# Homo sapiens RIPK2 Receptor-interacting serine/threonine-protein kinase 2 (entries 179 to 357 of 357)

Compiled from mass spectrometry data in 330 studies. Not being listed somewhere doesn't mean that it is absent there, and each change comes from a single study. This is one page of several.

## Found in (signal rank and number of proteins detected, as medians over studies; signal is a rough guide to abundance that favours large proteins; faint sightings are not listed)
- white matter  #4400 of 6900 (1 study)
- A549 cells (Homo sapiens with Influenza A virus)  #5000 of 8800 (2 studies, 4700 to 5300)
- DU145 cells  #4200 of 6000 (1 study)
- endothelial colony forming cells  #4900 of 8300 (1 study)
- U2OS cells  #4800 of 7800 (6 studies, 4000 to 5200)
- fibroblasts (Homo sapiens with human cytomegalovirus)  #4400 of 6600 (1 study)
- urothelial cells (Homo sapiens with BK polyomavirus)  #4700 of 7500 (1 study)
- Ramos cells  #4400 of 6600 (1 study)
- cancer cell lines  #4400 of 6600 (1 study)
- HAP1 cells  #4700 of 7400 (4 studies, 4200 to 5000)
- PSN1 cells  #5200 of 8900 (1 study)
- mesangial cells  #4600 of 6800 (1 study)
- SW1990 cells  #4600 of 7000 (1 study)
- leukemic stem/progenitor cells  #4900 of 7800 (1 study)
- urothelial cells  #4900 of 7500 (1 study)
- cultured cancer cells  #5100 of 8300 (1 study)
- LNCaP AI cells  #4600 of 6700 (1 study)
- synovial membrane  #4700 of 7000 (1 study)
- head and neck squamous cell carcinoma tumor  #5400 of 9200 (1 study)
- OV81.2 cells  #4800 of 7200 (1 study)
- Flp-In 293 cells  #5000 of 7700 (1 study)
- colorectal tumor  #5700 of 10000 (1 study)
- induced pluripotent stem cells  #5100 of 7900 (8 studies, middle half 4400 to 5400)
- IMR-90 cells  #4900 of 7500 (1 study)
- KCNR cells  #5400 of 8700 (1 study)
- HMy2.C1R cells  #5000 of 7700 (1 study)
- mobilized peripheral blood CD34+ cells  #5200 of 8300 (1 study)
- HT-1080 cells  #5300 of 8500 (2 studies, 5100 to 5500)
- ovarian tumor  #5500 of 8900 (1 study)
- SK-N-BE(2) cells  #5000 of 7600 (1 study)
- DLD-1 cells  #5600 of 9300 (2 studies, 5000 to 6100)
- gastric cancer cell lines  #5100 of 7500 (1 study)
- prefrontal cortex  #5500 of 8500 (1 study)
- glioma stem cells  #5500 of 8500 (2 studies, 4600 to 6300)
- colon organoids  #5100 of 7400 (1 study)
- lentoid bodies  #5600 of 8700 (1 study)
- MM.1S cells  #5500 of 8300 (1 study)
- ARPE-19 cells  #5600 of 8300 (1 study)
- NCI-H1975 cells  #5500 of 7900 (1 study)
- BT-20 cells  #5700 of 8100 (1 study)
- SW480 cells  #5800 of 8500 (3 studies, 4700 to 6400)
- T-REx-293 cells  #5900 of 8900 (1 study)
- SEM cells  #5700 of 8100 (1 study)
- LNCaP cells  #6000 of 8800 (1 study)
- MIA PaCa-2 cells  #6000 of 8600 (1 study)

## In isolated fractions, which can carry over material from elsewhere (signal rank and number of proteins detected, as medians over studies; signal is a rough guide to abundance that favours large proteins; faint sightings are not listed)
- fibroblasts, cytosol (Homo sapiens with Murine respirovirus)  #1200 of 5900 (1 study)
- fibroblasts, cytosol  #1400 of 6100 (1 study)

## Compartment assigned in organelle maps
- cytosol  U2OS cells, HEK293 cells, SGBS adipocytes, SGBS preadipocytes
- cytosol, including cytoskeleton  MCF7 cells, NCI-H322 cells

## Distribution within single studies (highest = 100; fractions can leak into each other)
- pleura cancer cell lines 100, thyroid cancer cells 94, kidney cancer cell lines 73, breast cancer cell lines 47, down to soft tissue cancer cell lines 25
- HCC1954 cells 100, HCC1937 cells 82, BT-549 cells 72, HCC1569 cells 63, down to SK-BR-3 cells 46
- CAL-51 cells 100, HCC38 cells 70, HCC1419 cells 68, HCC1143 cells 48, down to MDA-MB-157 cells 36
- foreskin fibroblasts 100, induced pluripotent stem cells 58, embryoid bodies 52
- RKO cells 100, HT-29 cells 23, induced pluripotent stem cells 20
- foreskin fibroblasts 100, embryonic stem cells 56, embryoid bodies 51
- foreskin fibroblasts 100, embryonic stem cells 59, embryoid bodies 54
- KG-1 cells 100, ME-1 cells 22, MOLM-13 cells 21, OCI-AML5 cells 20, down to Mono-Mac-6 cells 4
- CCRF-SB cells 100, COG-LL-356h cells 100, RCH-ACV cells 80, MN-60 cells 79, down to Jurkat cells 20
- PLC/PRF/5 cells 100, PH5CH hepatocytes 66, SNU-182 cells 63, HLF cells 50, down to HepG2 cells 5
- SK-MEL-147 cells 100, LPS141 cells 93, MCF7 cells 70, A431 cells 55, down to BLM cells 30
- PANC-1 cells 100, Panc 10.05 cells 100, HPAC cells 61, SW1990 cells 39, down to AsPC-1 cells 2
- RKO cells 100, MCF7 cells 8, U2OS cells 7, K562 cells 6, down to Jurkat cells 1
- PLC/PRF/5 cells 100, PH5CH cells 65, SNU-182 cells 63, HLF cells 50, down to HepG2 cells 5
- IGROV1 cells 100, JHOC-5 cells 72, ES-2 cells 57, SK-OV-3 cells 50, down to OVSAHO cells 17
- fractions of HEK293T cells: whole 100, REEP5-positive ER membrane vesicles 59, microsomes 54

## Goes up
- human A549 cells; NS1 G184R vs NS1 G184 virus (F103/M106 background): 1.6x (n=6)
- human A549 cells; NS1 G184R vs NS1 G184 virus (dsRNA-binding mutant, F103/M106 background): 1.8x (n=6)
- human A549-ACE2 cells; SARS-CoV-2 infection (24 h) vs uninfected: 1.4x (n=2)
- human A673 Ewing sarcoma cells with doxycycline-inducible EWSR1-FLI1 shRNA; doxycycline-induced EWSR1-FLI1 knockdown vs untreated: 2.5x (n=3)
- human stem cell-derived lung alveolar type II epithelial cells; nsp15 H235A EndoU mutant vs wild-type SARS-CoV-2 (72 h): 2.3x (n=3)
- human blood outgrowth endothelial cells grown in culture; interferon gamma vs untreated: 3.1x (n=3)
- cultured human brain endothelial cells; interferon gamma vs untreated: 3.5x (n=3)
- surgically resected breast tissue from patients with triple-negative breast cancer; triple-negative breast tumor vs matched adjacent non-tumor tissue: 1.5x (n=9)
- colorectal carcinoma tissue vs colorectal adenoma tissue; colorectal cancer vs adenoma: 1.9x (n=30)
- human gingival fibroblasts cultured in vitro; HSV-1 infection 36 h vs 0 h: 1.9x (n=3)
- human gingival fibroblasts cultured in vitro; HSV-1 infection 48 h vs 0 h: 2.1x (n=3)
- human gingival fibroblasts cultured in vitro; HSV-1 infection 72 h vs 0 h: 2.1x (n=3)
- macrophages differentiated from human induced pluripotent stem cells; IFNγ plus LPS (48 h) vs untreated: quantified only in M1 IFNγ+LPS (n=3)
- macrophages differentiated from human induced pluripotent stem cells; IFNγ plus LPS vs IL-4 (48 h): quantified only in M1 IFNγ+LPS (n=3)
- human iPSC-derived macrophages (KOLF2 line) differentiated in culture; LPS (24 h) vs unstimulated: 2x (n=3)
- human JMSU1 bladder cancer cells; erdafitinib-resistant vs parental: 2.6x (n=3)
- cultured human kidney endothelial cells; interferon gamma vs untreated: 3.3x (n=3)
- cultured human lung endothelial cells; interferon gamma vs untreated: 3.5x (n=3)
- human MCF7 breast cancer cells; long-term estrogen-deprived (LTED) vs parental, both serum-starved and unstimulated: 2.4x (n=3)
- human MCF7 breast cancer cells; tamoxifen-resistant (TAMR) vs parental, both serum-starved and unstimulated: 1.8x (n=3)
- human MCF7 breast cancer cells; long-term estrogen-deprived (LTED) cells in their own estrogen-free medium vs parental cells in normal medium: 2.2x (n=3)
- human MCF7 breast cancer cells; tamoxifen-resistant (TAMR) cells with 4-hydroxytamoxifen vs parental cells in normal medium: 1.8x (n=3)
- in vitro polarized macrophages derived from blood monocytes of healthy donors; M1 polarization (LPS + IFN-gamma) vs M2 polarization (IL-4 + IL-13): 3.3x (n=3)
- human NCI-H1944 lung adenocarcinoma cells; IFN-γ (24 h) vs no IFN-γ, both with negative control siRNA: 1.3x (n=3)
- human NCI-H1944 lung adenocarcinoma cells; IFN-γ (24 h) vs no IFN-γ, both with PTP4A1 siRNA: 1.3x (n=3)
- human OE33 oesophageal adenocarcinoma cells; radioresistant OE33R vs parental radiosensitive OE33P: 1.6x (n=4)
- human PC-3 prostate cancer cells; long-term zinc treatment vs untreated: 2.4x (n=3)
- human PC3 prostate cancer cells vs human RWPE-1 benign prostate epithelial cells; PC3 prostate cancer cells vs benign RWPE-1 cells, both in MEM: 3.4x (n=3)
- human RC-K8 lymphoma cell clones; ZNF217 knockout vs wild type: 1.8x (n=4)
- human ReNcell neural stem cells differentiated into neurons; day 3 vs day 0 of neuronal induction, 2D culture: 1.5x (n=2)
- human ReNcell neural stem cells differentiated into neurons; day 8 vs day 0 of neuronal induction, 2D culture: 1.5x (n=2)
- human induced pluripotent stem cell-derived retinal pigment epithelium monolayers; 12 h after enzymatic dissociation vs undissociated monolayer: 1.6x (n=3)
- human induced pluripotent stem cell-derived retinal pigment epithelium monolayers; 48 h after enzymatic dissociation vs undissociated monolayer: 1.5x (n=3)
- in vitro differentiated human SGBS adipocytes; 10 µM TBBPA vs DMSO (8 days): 1.7x (n=4)
- human SNU-C5 colorectal cancer cells; IFNγ priming vs no priming, both infected with EPEC-1 for 2 h: 1.4x (n=2)
- human SW620 colorectal adenocarcinoma cells vs human SW480 colorectal adenocarcinoma cells; SW620 vs SW480 cells: 1.6x (n=3)
- PMA-differentiated human THP-1 macrophages; heat-inactivated MVA (12 h) vs mock-infected (12 h): 1.3x (n=2)
- human U2OS osteosarcoma cells; Nutlin-3a (24 h) vs DMSO, in RFX7 knock-out cells: 1.6x (n=10)

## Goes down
- human ASC/TERT1 adipose-derived mesenchymal stem cells carrying an empty vector; osteogenic induction for 14 days vs growth medium (day 0), mock control cells: 1.6x (n=3)
- 10-week cortical organoids differentiated from human induced pluripotent stem cells vs human induced pluripotent stem cells (UCLiOO017-A-1 line); cortical organoids (IDMA medium) vs undifferentiated iPSCs: quantified only in iPSC (n=3)
- normal human dermal fibroblasts cultured in vitro; conversion into adipocyte-like cells vs non-converted fibroblasts: quantified only in Fibroblasts (n=6)
- human HEK293T cells; chronic heat stress 39 °C for 1 day vs 37 °C, wild type: 2.4x (n=3)
- human HEK293T cells; chronic heat stress 39 °C for 4 days vs 37 °C, wild type: 1.8x (n=3)
- human HEK293T cells; MG132 vs DMSO in complete medium: 1.6x (n=4)
- human HEK293T cells; MG132 vs DMSO in cysteine-free medium: 1.6x (n=4)
- proliferative early-passage human IMR90 lung fibroblasts; DMAG-17 (3 days) vs untreated: 2.2x (n=3)
- H9 human embryonic stem cells differentiating into induced neurons by NGN2 induction; day 2 vs day 0 of neuronal differentiation: 1.6x (n=2)
- H9 human embryonic stem cells differentiating into induced neurons by NGN2 induction; day 4 vs day 0 of neuronal differentiation: 1.9x (n=2)
- H9 human embryonic stem cells differentiating into induced neurons by NGN2 induction; day 6 vs day 0 of neuronal differentiation: 2.3x (n=2)
- H9 human embryonic stem cells differentiating into induced neurons by NGN2 induction; day 8 vs day 0 of neuronal differentiation: 2.4x (n=2); this study has 2 more such comparisons
- human iPSC-derived cells carrying doxycycline-inducible NGN2, cultured feeder-free; day 14 of neuronal induction vs undifferentiated iPSCs: 3.7x (n=3)
- human iPSC-derived cardiomyocytes; day 60 vs day 5 of maturation, wild type: 5.5x (n=3)
- human KOLF2.1J iPSCs differentiated into neurons in culture; day 3 of neuronal differentiation vs undifferentiated iPSCs: 4.6x (n=5)
- human KOLF2.1J iPSCs differentiated into neurons in culture; day 7 of neuronal differentiation vs undifferentiated iPSCs: quantified only in day 0 (n=5)
- human KOLF2.1J iPSCs differentiated into neurons in culture; day 10 of neuronal differentiation vs undifferentiated iPSCs: 5.9x (n=5)
- human KOLF2.1J iPSCs differentiated into neurons in culture; day 14 of neuronal differentiation vs undifferentiated iPSCs: 4.4x (n=5)
- human KOLF2.1J iPSCs differentiated into neurons in culture; day 28 of neuronal differentiation vs undifferentiated iPSCs: 8.3x (n=5)
- human Ff-I01 iPSCs differentiated into hepatocyte-like cells in 2D culture; day 11 of differentiation vs day 0 iPSCs: 1.4x (n=3)
- human LNCaP prostate cancer cells vs human RWPE-1 benign prostate epithelial cells; LNCaP prostate cancer cells vs benign RWPE-1 cells, both in MEM: 1.7x (n=3)
- human LNCaP cells grown in charcoal-stripped serum medium; 10 nM R1881 vs ethanol vehicle: 2.2x (n=3)
- primary human monocyte-derived macrophages differentiated in vitro from blood CD14+ monocytes; M2a (M-CSF, then IL-4 and IL-13) vs M1 (GM-CSF, then LPS and IFN-γ): quantified only in M1 (n=4)
- human ReNcell neural stem cells differentiated into neurons; day 18 vs day 0 of neuronal induction, 3D culture: 1.3x (n=2)
- PMA-differentiated human THP-1 macrophages vs human THP-1 cells; PMA-differentiated M0 macrophages vs undifferentiated THP-1 monocytes: 1.6x (n=3)

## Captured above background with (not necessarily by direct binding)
- PhastID proximity-labeling streptavidin pull-downs from human A549 cells; KRAS G12V PhastID pull-down vs no-bait control: 6.9x (n=3)
- anti-IGF2BP3 or control IgG immunoprecipitates from human HCT116 cells; anti-IGF2BP3 pull-down vs control IgG, DMSO vehicle: quantified only in IGF2BP3 DMSO (n=3)
- streptavidin pull-downs of miniTurbo proximity labelling in human Flp-In T-REx 293 cells; RIPK2-miniTurbo pull-down vs GFP-miniTurbo, both DMSO: 29x (n=3)
- immunoprecipitates from RIPK2-knockout human HEK293T cells transfected with RIPK2 constructs; anti-FLAG pull-down of 3xFLAG-RIPK2 vs IgG control pull-down: 5200x (n=4)
- immunoprecipitates from RIPK2-knockout human HEK293T cells transfected with RIPK2 constructs; anti-FLAG pull-down of cytoplasmic (NES) 3xFLAG-RIPK2 vs IgG control pull-down: 7800x (n=4)
- anti-HA pull-downs from FBXO31-knockout human HEK293T cells expressing HA-FBXO31(ΔF-box, D334N) vs FBXO31-knockout human HEK293T cells without HA-tagged bait, anti-HA pull-downs; HA-FBXO31(ΔF-box, D334N) pull-down vs no-bait control, untreated cells: quantified only in D334N IP (n=3)
- RIME pull-downs from human MCF-7 cells; TRIM24 pull-down vs IgG: quantified only in MCF-7 TRIM24 (n=4)
- RIME pull-downs from human MCF-7 cells; ERα pull-down vs IgG, both DMSO-treated: quantified only in ER DMSO (n=4)
- RIME pull-downs from human MCF-7 cells; ERα pull-down vs IgG, both dTRIM24-treated: quantified only in ER dTRIM24 (n=4)
- RIME pull-downs from human MCF7 cells; anti-ER pull-down vs rabbit IgG, both DMSO-treated: quantified only in ER DMSO (n=4)
- RIME pull-downs from human MCF7 cells; anti-ER pull-down vs rabbit IgG, both Nutlin-treated: quantified only in ER Nutlin (n=4)
- streptavidin pull-downs of biotinylated proteins from human MRC-5/hTERT lung fibroblasts expressing TurboID fusions; TYK2-TurboID vs TurboID-GFP-NES, no IFN-α2: 36x (n=3)
- streptavidin pull-downs from human NB4 promyelocytic leukemia cells differentiated with ATRA for 7 days; BirA-KINDLIN3 vs wild type, both with biotin: quantified only in BirA-KINDLIN3 + biotin (n=3)

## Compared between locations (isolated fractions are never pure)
- Homo sapiens CD4+ T cells; nucleus vs cytosol, resting cells: 4x lower (n=3)
- Homo sapiens CD4+ T cells; membrane/organelle fraction vs cytosol, resting cells: 2.7x lower (n=3)
- Homo sapiens; fibroblasts vs iPSCs: 1.7x higher (n=3)
- Homo sapiens; foreskin fibroblasts vs H9 embryonic stem cells: 1.8x higher (n=3)
- Homo sapiens; foreskin fibroblasts vs HS980 embryonic stem cells: 1.7x higher (n=3)
- human HEK293T cells expressing cleavable epitope-tagged REEP5; microsomes vs cell lysate: 1.9x lower (n=3)
- Homo sapiens; HepG2 cells vs PH5CH hepatocytes: 11x lower (n=3)
- Homo sapiens; RKO cells vs iPSCs: 5x higher (n=3)

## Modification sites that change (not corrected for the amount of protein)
- K410 ubiquitination (GlyGly on lysine) (O43353): human cultured cells used for NOD2 signaling experiments, enriched for ubiquitin remnant peptides; treated vs untreated: 13x higher (n=4)
- S174 phosphorylation (O43353): human BL-2 Burkitt lymphoma cells; 30 min anti-IgM stimulation vs unstimulated, both with DMSO solvent: 2x higher (n=2)
- S176 phosphorylation (O43353): human BL-2 Burkitt lymphoma cells; 30 min anti-IgM stimulation vs unstimulated, both with DMSO solvent: 1.4x higher (n=2)
- S176 phosphorylation (O43353): human HCT116 cells; Salmonella infection (30 min) vs uninfected: 3.5x higher (n=3)
- S176 phosphorylation (O43353): human HCT116 cells; Salmonella infection (2 h) vs uninfected: 1.8x higher (n=3)
- S176 phosphorylation (O43353): human HCT116 cells; Salmonella infection for 2 h vs 30 min: 1.9x lower (n=3)
- S178 phosphorylation (O43353): human HaCaT cells; 10% serum (10 min) vs untreated: 2.8x higher (n=4)
- S183 phosphorylation (O43353): human BL-2 Burkitt lymphoma cells; 30 min anti-IgM stimulation vs unstimulated, both with DMSO solvent: 1.7x higher (n=2)
- S363 phosphorylation (O43353): human BL-2 Burkitt lymphoma cells; 30 min anti-IgM stimulation vs unstimulated, both with DMSO solvent: 1.3x higher (n=2)
- S363 phosphorylation (O43353): human foreskin fibroblast HFF-1 cells; monkeypox virus infection (24 h) vs mock: 2.1x higher (n=5)
- S363 phosphorylation (O43353): human RC-K8 lymphoma cell clones; ZNF217 knockout vs wild type: 2.2x higher (n=4)
- S363 phosphorylation (O43353): human retinal pigment epithelial cells; USP7 inhibitor (4 h) vs untreated: 1.4x higher (n=2)
- S363 phosphorylation (O43353): human RPE1 epithelial cells; DYRK1B-SFB overexpression (doxycycline, 36 h) vs DYRK1B control line: 1.8x higher (n=2)
- S363 phosphorylation (O43353): human U251 glioblastoma cells; 10 µM ALGERNON (72 h) vs untreated: 1.6x lower (n=4)
- S393 phosphorylation (O43353): human HepG2 cells; 10% serum (10 min) vs untreated: 3.9x higher (n=4)
- S396 phosphorylation (O43353): human ML-1 cells; 10% serum (10 min) vs untreated: 20x lower (n=4)
- S527 phosphorylation (O43353): human HCT116 cells; Salmonella infection (30 min) vs uninfected: 2.4x higher (n=3)
- S527 phosphorylation (O43353): human HCT116 cells; Salmonella infection for 2 h vs 30 min: 1.7x lower (n=3)
- S529 phosphorylation (O43353): human BT-474 cells; 10% serum (10 min) vs untreated: 7.5x lower (n=4)
- S531 phosphorylation (O43353): human cardiac myocytes (HCM) in culture; 10% serum (10 min) vs untreated: 2.1x higher (n=4)
- S531 phosphorylation (O43353): human HCT116 cells; Salmonella infection (30 min) vs uninfected: 3.1x higher (n=3)
- S531 phosphorylation (O43353): human HCT116 cells; Salmonella infection (2 h) vs uninfected: 1.7x higher (n=3)
- S531 phosphorylation (O43353): human HCT116 cells; Salmonella infection for 2 h vs 30 min: 1.8x lower (n=3)
- S531 phosphorylation (O43353): human retinal pigment epithelial cells; USP7 inhibitor (4 h) vs untreated: 1.6x higher (n=2)
- S531 phosphorylation (O43353): human retinal pigment epithelial cells; okadaic acid vs untreated: 1.5x higher (n=3)
- S531 phosphorylation (O43353): human RPE1 epithelial cells; DYRK1B-SFB overexpression (doxycycline, 36 h) vs DYRK1B control line: 1.5x higher (n=2)
- S531 phosphorylation (O43353): CMAS knockout THP-1 macrophages stimulated with LPS; lipid-tethered Siglec-9 glycopolypeptide vs vehicle, both with LPS for 5 min: 1.5x higher (n=3)
- Y381 phosphorylation (O43353): human HCT116 colorectal carcinoma cells; regorafenib, vemurafenib and GDC-0994 combination vs vehicle: 78x lower (n=2)
- Y381 phosphorylation (O43353): human LS174T colorectal carcinoma cells; regorafenib, erlotinib and GDC-0994 combination vs vehicle: 29x lower (n=2)
- Y474 phosphorylation (O43353): human SW620 colorectal carcinoma cells; regorafenib, selumetinib, vemurafenib and GDC-0994 combination vs vehicle: 1.6x higher (n=2)